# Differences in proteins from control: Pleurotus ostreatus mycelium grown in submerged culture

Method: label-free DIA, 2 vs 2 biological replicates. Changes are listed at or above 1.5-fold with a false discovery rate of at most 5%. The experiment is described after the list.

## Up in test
PLEOSDRAFT_1103731 – IgGFc_binding domain-containing protein [6.6×, 2/2 agree]
PLEOSDRAFT_1098824 – GMC_OxRdtase_N domain-containing protein [5×, 2/2 agree]
PLEOSDRAFT_1098832 – Putative GMC-oxidase [4.5×, 2/2 agree]
PLEOSDRAFT_163326 – Secreted protein [4.4×, 2/2 agree]
PLEOSDRAFT_1089818 – Protein kinase domain-containing protein [4.2×, 2/2 agree]
PLEOSDRAFT_1087353 – DUF1579 domain-containing protein [3.8×, 2/2 agree]
PLEOSDRAFT_1085824 – Ricin B-type lectin domain-containing protein [3.8×, 2/2 agree]
PLEOSDRAFT_1040478 – Phage protein [3.2×, 2/2 agree]
PLEOSDRAFT_1035796 – Carbohydrate-binding module family 13 protein [3.1×, 2/2 agree]
MET3 – Sulfate adenylyltransferase [3×, 2/2 agree]
PLEOSDRAFT_1069395 – CDP-diacylglycerol--serine O-phosphatidyltransferase [2.7×, 2/2 agree]
PLEOSDRAFT_1069268 – HABP4_PAI-RBP1 domain-containing protein [2.6×, 2/2 agree]
PLEOSDRAFT_1094871 – MFS domain-containing protein [2.6×, 2/2 agree]
PLEOSDRAFT_1090255 – MARVEL domain-containing protein [2.5×, 2/2 agree]
PLEOSDRAFT_1093936 – NAD-binding protein [2.5×, 2/2 agree]
PLEOSDRAFT_1033314 – Carbohydrate-binding module family 13 protein [2.4×, 2/2 agree]
PLEOSDRAFT_1059697 – Related to DNA damage-responsive protein 48 [2.3×, 2/2 agree]
PLEOSDRAFT_1062816 – DUF2235 domain-containing protein [2.3×, 2/2 agree]
PLEOSDRAFT_1113794 – GPI anchored protein [2.3×, 2/2 agree]
PLEOSDRAFT_1035376 – DJ-1_PfpI domain-containing protein [2.3×, 2/2 agree]
PLEOSDRAFT_1069900 – RRM domain-containing protein [2.3×, 2/2 agree]
PLEOSDRAFT_1114616 – NAD(P)-binding protein [2.2×, 2/2 agree]
PLEOSDRAFT_1111477 – HABP4_PAI-RBP1 domain-containing protein [2.2×, 2/2 agree]
PLEOSDRAFT_1080027 – Carbohydrate-binding module family 13 protein [2.2×, 2/2 agree]
PLEOSDRAFT_1094594 – ATP synthase subunit H, mitochondrial [2.2×, 2/2 agree]
PLEOSDRAFT_1112402 – Protein phosphatase inhibitor 2 [2.1×, 2/2 agree]
PLEOSDRAFT_1102997 – Hydroxyacid-oxoacid transhydrogenase [2.1×, 2/2 agree]
PLEOSDRAFT_34588 – Aldo_ket_red domain-containing protein [2.1×, 2/2 agree]
PLEOSDRAFT_175713 – NADH dehydrogenase [ubiquinone] 1 alpha subcomplex subunit 11 [2.1×, 2/2 agree]
PLEOSDRAFT_40885 – Thioredoxin domain-containing protein [2.1×, 2/2 agree]
PLEOSDRAFT_34675 – Cytochrome P450 [2.1×, 2/2 agree]
PLEOSDRAFT_1032080 – Cytochrome P450 [2×, 2/2 agree]
PLEOSDRAFT_1092368 – Glutaredoxin domain-containing protein [2×, 2/2 agree]
PLEOSDRAFT_1098934 – PKS_ER domain-containing protein [2×, 2/2 agree]
PLEOSDRAFT_1056728 – L-lactate dehydrogenase (Cytochrome) [2×, 2/2 agree]
PLEOSDRAFT_168595 – CP2 domain-containing protein [2×, 2/2 agree]
DyP4 – DyP-type peroxidase [2×, 2/2 agree]
PLEOSDRAFT_51149 – Epimerase domain-containing protein [2×, 2/2 agree]
PLEOSDRAFT_1090711 – Stress protein DDR48 [2×, 2/2 agree]
PLEOSDRAFT_61458 – Zn(2)-C6 fungal-type domain-containing protein [1.9×, 2/2 agree]
PLEOSDRAFT_1038297 – CipC protein [1.9×, 2/2 agree]
PLEOSDRAFT_1110514 – HMA domain-containing protein [1.9×, 2/2 agree]
PLEOSDRAFT_170656 – TcdB_toxin_midN domain-containing protein [1.9×, 2/2 agree]
PLEOSDRAFT_1094427 – J domain-containing protein [1.9×, 2/2 agree]
PLEOSDRAFT_173713 – Ubiquitinyl hydrolase 1 [1.9×, 2/2 agree]
PLEOSDRAFT_1041642 – CID domain-containing protein [1.9×, 2/2 agree]
COX5B – COX5B subunit of cytochrome c oxidase [1.9×, 2/2 agree]
PLEOSDRAFT_163899 – PNPLA domain-containing protein [1.9×, 2/2 agree]
PLEOSDRAFT_52152 – E2 ubiquitin-conjugating enzyme [1.9×, 2/2 agree]
PLEOSDRAFT_1061253 – Aldo_ket_red domain-containing protein [1.9×, 2/2 agree]
PLEOSDRAFT_1087553 – GMC_OxRdtase_N domain-containing protein [1.8×, 2/2 agree]
PLEOSDRAFT_1080037 – PLC-like phosphodiesterase [1.8×, 2/2 agree]
PLEOSDRAFT_1062047 – Macrofage activating glycoprotein [1.8×, 2/2 agree]
PLEOSDRAFT_1031557 – ESCRT-I complex subunit TSG101 [1.8×, 2/2 agree]
PLEOSDRAFT_52019 – DNase I-like protein [1.8×, 2/2 agree]
PLEOSDRAFT_1098210 – Effector protein [1.8×, 2/2 agree]
PLEOSDRAFT_1069175 – MARVEL domain-containing protein [1.8×, 2/2 agree]
PLEOSDRAFT_1111494 – t-SNARE coiled-coil homology domain-containing protein [1.8×, 2/2 agree]
PLEOSDRAFT_1048990 – FAD-binding PCMH-type domain-containing protein [1.7×, 2/2 agree]
PLEOSDRAFT_1067024 – Isocitrate lyase [1.7×, 2/2 agree]
PLEOSDRAFT_1060369 – Carboxylic ester hydrolase [1.7×, 2/2 agree]
SDH4 – Succinate dehydrogenase [ubiquinone] cytochrome b small subunit [1.7×, 2/2 agree]
PLEOSDRAFT_1109120 – Thioredoxin domain-containing protein [1.7×, 2/2 agree]
PLEOSDRAFT_1096284 – TauD domain-containing protein [1.7×, 2/2 agree]
PLEOSDRAFT_1111900 – Abhydrolase_4 domain-containing protein [1.7×, 2/2 agree]
PLEOSDRAFT_1097770 – RRM domain-containing protein [1.7×, 2/2 agree]
PLEOSDRAFT_1048718 – HMG box domain-containing protein [1.7×, 2/2 agree]
PLEOSDRAFT_1068888 – Thioredoxin domain-containing protein [1.7×, 2/2 agree]
PLEOSDRAFT_1102329 – NADH-cytochrome b5 reductase [1.7×, 2/2 agree]
PLEOSDRAFT_1101734 – Tudor domain-containing protein [1.7×, 2/2 agree]
PLEOSDRAFT_1095962 – Succinate--CoA ligase [1.7×, 2/2 agree]
PLEOSDRAFT_1087183 – FAD-binding PCMH-type domain-containing protein [1.7×, 2/2 agree]
PLEOSDRAFT_1058708 – Abhydrolase_3 domain-containing protein [1.7×, 2/2 agree]
PLEOSDRAFT_1053318 – HSP20-like chaperone [1.7×, 2/2 agree]
PLEOSDRAFT_166368 – Beta-flanking protein [1.6×, 2/2 agree]
PLEOSDRAFT_1093287 – Putative NUZM, NADH-ubiquinone oxidoreductase 21.3 kDa subunit [1.6×, 2/2 agree]
PLEOSDRAFT_157270 – SH3 domain-containing protein [1.6×, 2/2 agree]
PLEOSDRAFT_1061383 – HTH cro/C1-type domain-containing protein [1.6×, 2/2 agree]
LACC3 – Multi-copper oxidase superfamily [1.6×, 2/2 agree]
PLEOSDRAFT_1053140 – Aldo_ket_red domain-containing protein [1.6×, 2/2 agree]
PLEOSDRAFT_152448 – Aldo_ket_red domain-containing protein [1.6×, 2/2 agree]
PLEOSDRAFT_40761 – NAD-specific glutamate dehydrogenase [1.6×, 2/2 agree]
PLEOSDRAFT_1112094 – cwf21 domain-containing protein [1.6×, 2/2 agree]
PLEOSDRAFT_1091679 – GAE domain-containing protein [1.6×, 2/2 agree]
PLEOSDRAFT_1089338 – Malate synthase [1.6×, 2/2 agree]
PLEOSDRAFT_1046975 – Complex1_LYR_dom domain-containing protein [1.6×, 2/2 agree]
PLEOSDRAFT_1045574 – Peptidase S28 [1.6×, 2/2 agree]
PLEOSDRAFT_1112562 – RNA-directed RNA polymerase [1.6×, 2/2 agree]
PLEOSDRAFT_1102620 – PNPLA domain-containing protein [1.6×, 2/2 agree]
PLEOSDRAFT_1114567 – GSDH domain-containing protein [1.6×, 2/2 agree]
PLEOSDRAFT_1088739 – Peptidyl-prolyl cis-trans isomerase [1.6×, 2/2 agree]
PLEOSDRAFT_1109082 – Neurofilament heavy polypeptide [1.6×, 2/2 agree]
PLEOSDRAFT_1012771 – KH domain-containing protein [1.6×, 2/2 agree]
PLEOSDRAFT_1088295 – Aldo_ket_red domain-containing protein [1.6×, 2/2 agree]
PLEOSDRAFT_1060916 – Fe2OG dioxygenase domain-containing protein [1.6×, 2/2 agree]
PLEOSDRAFT_1097340 – Pyruvate carboxylase [1.6×, 2/2 agree]
PLEOSDRAFT_1060713 – 6,7-dimethyl-8-ribityllumazine synthase [1.6×, 2/2 agree]
PLEOSDRAFT_1090974 – Aldo_ket_red domain-containing protein [1.5×, 2/2 agree]
PLEOSDRAFT_1093612 – FAA_hydrolase domain-containing protein [1.5×, 2/2 agree]
PLEOSDRAFT_1032427 – Nudix hydrolase domain-containing protein [1.5×, 2/2 agree]
PLEOSDRAFT_1042388 – ABC transporter permease [1.5×, 2/2 agree]
PLEOSDRAFT_1055486 – Charged multivesicular body protein 5 [1.5×, 2/2 agree]
PLEOSDRAFT_1090141 – Thioredoxin domain-containing protein [1.5×, 2/2 agree]
PLEOSDRAFT_1034023 – Aldo_ket_red domain-containing protein [1.5×, 2/2 agree]
PLEOSDRAFT_1036229 – Peptidylprolyl isomerase [1.5×, 2/2 agree]
PLEOSDRAFT_61429 – Protein kinase domain-containing protein [1.5×, 2/2 agree]
PLEOSDRAFT_1089099 – Glutamine synthetase [1.5×, 2/2 agree]
PLEOSDRAFT_1088650 – UBC core domain-containing protein [1.5×, 2/2 agree]
VP3 – Peroxidase [1.5×, 2/2 agree]
PLEOSDRAFT_1038306 – Copper radical oxidase [1.5×, 2/2 agree]
PLEOSDRAFT_1052049 – Aspartate aminotransferase [1.5×, 2/2 agree]
PLEOSDRAFT_1097707 – W2 domain-containing protein [1.5×, 2/2 agree]
PLEOSDRAFT_1059932 – Serine hydroxymethyltransferase [1.5×, 2/2 agree]
PLEOSDRAFT_1038450 – Cytochrome c oxidase assembly factor 3 [1.5×, 2/2 agree]
PLEOSDRAFT_1063808 – S-(hydroxymethyl)glutathione dehydrogenase [1.5×, 2/2 agree]
PLEOSDRAFT_1105392 – Lipase_3 domain-containing protein [1.5×, 2/2 agree]
PLEOSDRAFT_1095872 – Protein YOP1 [1.5×, 2/2 agree]

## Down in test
PLEOSDRAFT_1034376 – FAD-binding FR-type domain-containing protein [3.1×, 2/2 agree]
PLEOSDRAFT_1111004 – Cytochrome P450 [2.7×, 2/2 agree]
PLEOSDRAFT_50073 – KRR1 small subunit processome component [2.4×, 2/2 agree]
PLEOSDRAFT_174969 – But2 domain-containing protein [2.3×, 2/2 agree]
PLEOSDRAFT_1050952 – DNA-directed RNA polymerases I, II, and III subunit RPABC5 [2.1×, 2/2 agree]
PLEOSDRAFT_1068826 – RNA helicase [2.1×, 2/2 agree]
PLEOSDRAFT_161137 – C3H1-type domain-containing protein [2.1×, 2/2 agree]
PLEOSDRAFT_1091457 – Autophagy-related protein 9 [2.1×, 2/2 agree]
PLEOSDRAFT_1040870 – Peptidase A1 domain-containing protein [2×, 2/2 agree]
PLEOSDRAFT_1088565 – 60S ribosomal protein L13 [2×, 2/2 agree]
PLEOSDRAFT_1051309 – C2H2-type domain-containing protein [1.9×, 2/2 agree]
PLEOSDRAFT_35990 – PAP-associated domain-containing protein [1.9×, 2/2 agree]
PLEOSDRAFT_1040689 – Rad21_Rec8_N domain-containing protein [1.9×, 2/2 agree]
PLEOSDRAFT_1060405 – Glycosyltransferase family 69 protein [1.8×, 2/2 agree]
PLEOSDRAFT_51396 – Flavodoxin-like domain-containing protein [1.8×, 2/2 agree]
PLEOSDRAFT_1093037 – MFS domain-containing protein [1.8×, 2/2 agree]
PLEOSDRAFT_1033008 – DNA damage-binding protein 1 [1.8×, 2/2 agree]
PLEOSDRAFT_41292 – ThuA domain-containing protein [1.8×, 2/2 agree]
PLEOSDRAFT_1104435 – Dihydroxy-acid dehydratase [1.8×, 2/2 agree]
PLEOSDRAFT_1040703 – Adenosylmethionine decarboxylase [1.8×, 2/2 agree]
PLEOSDRAFT_1067716 – Cytochrome P450 [1.7×, 2/2 agree]
PLEOSDRAFT_1066156 – Ribosomal protein L37 [1.7×, 2/2 agree]
PLEOSDRAFT_1062479 – TauD domain-containing protein [1.7×, 2/2 agree]
PLEOSDRAFT_51148 – SEC7 domain-containing protein [1.7×, 2/2 agree]
PLEOSDRAFT_1041897 – Similar to [1.7×, 2/2 agree]
PLEOSDRAFT_1111081 – DUF2235 domain-containing protein [1.7×, 2/2 agree]
PLEOSDRAFT_34850 – Non-ribosomal peptide synthetase [1.7×, 2/2 agree]
PLEOSDRAFT_1088548 – Peptidase_S8 domain-containing protein [1.7×, 2/2 agree]
PLEOSDRAFT_1088200 – SAM_MT_ERG6_SMT domain-containing protein [1.7×, 2/2 agree]
PLEOSDRAFT_1062010 – 60S ribosomal protein L39 [1.7×, 2/2 agree]
PLEOSDRAFT_1032901 – FAA_hydrolase domain-containing protein [1.7×, 2/2 agree]
PLEOSDRAFT_1062904 – Sec39 domain-containing protein [1.7×, 2/2 agree]
PLEOSDRAFT_1032663 – Amidase domain-containing protein [1.7×, 2/2 agree]
PLEOSDRAFT_1087559 – GPI-anchored domain-containing protein [1.7×, 2/2 agree]
PLEOSDRAFT_1074109 – Phosphoglycerate mutase-like protein [1.6×, 2/2 agree]
PLEOSDRAFT_1068287 – Isomerase YbhE [1.6×, 2/2 agree]
PLEOSDRAFT_1036613 – ArAE_2_N domain-containing protein [1.6×, 2/2 agree]
PLEOSDRAFT_156968 – Cystathionine gamma-synthase [1.6×, 2/2 agree]
PLEOSDRAFT_1070894 – 60S ribosomal protein L36 [1.6×, 2/2 agree]
PLEOSDRAFT_1112875 – 40S ribosomal protein S23 [1.6×, 2/2 agree]
PLEOSDRAFT_1110163 – Robl_LC7 domain-containing protein [1.6×, 2/2 agree]
PLEOSDRAFT_1039986 – S4 RNA-binding domain-containing protein [1.6×, 2/2 agree]
PLEOSDRAFT_1031417 – SAM_MT_RSMB_NOP domain-containing protein [1.6×, 2/2 agree]
PLEOSDRAFT_1024554 – HpcH_HpaI domain-containing protein [1.6×, 2/2 agree]
PLEOSDRAFT_1093492 – Amidohydro-rel domain-containing protein [1.6×, 2/2 agree]
PLEOSDRAFT_1055696 – B box-type domain-containing protein [1.6×, 2/2 agree]
PLEOSDRAFT_1064378 – Glycoside hydrolase family 2 protein [1.6×, 2/2 agree]
PLEOSDRAFT_1111258 – 40S ribosomal protein S29 [1.5×, 2/2 agree]
PLEOSDRAFT_1068404 – 40S ribosomal protein S14 [1.5×, 2/2 agree]
PLEOSDRAFT_1094077 – Ebp2-domain-containing protein [1.5×, 2/2 agree]
PLEOSDRAFT_1060402 – 60S ribosomal protein L31 [1.5×, 2/2 agree]
PLEOSDRAFT_1016358 – KOW domain-containing protein [1.5×, 2/2 agree]
PLEOSDRAFT_1057992 – Septin-type G domain-containing protein [1.5×, 2/2 agree]
PLEOSDRAFT_160139 – IgA peptidase M64-domain-containing protein [1.5×, 2/2 agree]
PLEOSDRAFT_3428 – AB hydrolase-1 domain-containing protein [1.5×, 2/2 agree]
PLEOSDRAFT_1088261 – Ribosomal protein L19 [1.5×, 2/2 agree]

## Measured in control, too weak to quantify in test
PLEOSDRAFT_1097095 – Oxaloacetate acetylhydrolase [2/2 replicates]

The two groups: 70% glucose/30% xylose vs glucose only as carbon source. Pleurotus ostreatus, the edible oyster mushroom, was grown as mycelium in submerged culture on a 70:30 glucose–xylose mixture or on glucose only, at the same total sugar. The comparison asks how replacing part of the glucose with xylose, a hemicellulose sugar metabolized through the pentose phosphate pathway, alters the proteome.

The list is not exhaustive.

Even partial replacement by xylose raises GMC oxidoreductases, a ricin B-type lectin, carbohydrate-binding module family 13 proteins and sulfate adenylyltransferase (MET3). Ribosome biogenesis factors such as KRR1 and an Ebp2-domain protein are modestly lower. Oxaloacetate acetylhydrolase, which forms oxalate, was detected only in the glucose-only cultures.